## Rattus norvegicus Stxbp5l (Syntaxin binding protein 5L)

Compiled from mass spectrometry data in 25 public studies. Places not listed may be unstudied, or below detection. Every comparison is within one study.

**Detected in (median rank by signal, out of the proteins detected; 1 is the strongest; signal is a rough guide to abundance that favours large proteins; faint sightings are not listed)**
- nucleus accumbens  #1900 of 5900 (2 studies, 1100 to 2700)
- medial amygdala  #1700 of 4500 (1 study)
- hippocampus  #1700 of 4600 (8 studies, middle half 1100 to 1800)
- neocortex  #1600 of 3300 (1 study)
- frontal cortex  #2200 of 5800 (2 studies, 2000 to 2300)
- medial prefrontal cortex  #2100 of 4500 (1 study)
- spinal cord  #2600 of 6700 (2 studies, 1800 to 3500)
- cerebellum molecular layer  #2300 of 5100 (1 study)
- neurointermediate lobe of pituitary  #2900 of 7400 (2 studies, 2800 to 3000)
- brain  #2100 of 3900 (3 studies, 1600 to 2500)
- INS-1E cells  #3800 of 10000 (1 study)
- cerebellar white matter  #3000 of 4900 (1 study)
- INS-1 cells  #3400 of 5000 (1 study)
- cultured neuronal cells  #3900 of 6300 (1 study)

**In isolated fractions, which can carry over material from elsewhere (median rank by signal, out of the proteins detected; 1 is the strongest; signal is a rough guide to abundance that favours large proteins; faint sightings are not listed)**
- brain, synaptic vesicles  #690 of 3200 (1 study)
- hippocampus, synaptoneurosomes  #1000 of 3800 (1 study)
- frontal cortex, synaptosomes  #1500 of 6700 (1 study)

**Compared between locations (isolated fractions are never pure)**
- Rattus norvegicus INS-1E cells; cytoplasm vs total lysate: 1.5× lower (n=3)